**Equus caballus Mitogen-activated protein kinase (MAPK3) [A0A5F5Q3S5]**

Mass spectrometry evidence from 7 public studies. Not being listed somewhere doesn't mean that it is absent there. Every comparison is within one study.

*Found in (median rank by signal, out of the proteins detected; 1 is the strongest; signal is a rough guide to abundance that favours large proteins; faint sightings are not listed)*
deep digital flexor tendon; #1000 of 3900 (1 study)
common digital extensor tendon; #1000 of 3800 (1 study)
superficial digital flexor tendon; #1200 of 4600 (1 study)
articular cartilage; #1100 of 3000 (1 study)
right ventricle; #1400 of 4600 (1 study)
left atrium; #1400 of 3100 (3 studies, 1200 to 1600)
right atrium; #1600 of 3900 (2 studies, 1300 to 1800)
left ventricle; #1700 of 3600 (2 studies, 1600 to 1700)
endometrium; #1300 of 2000 (1 study)
myofibroblasts; #1600 of 3200 (1 study)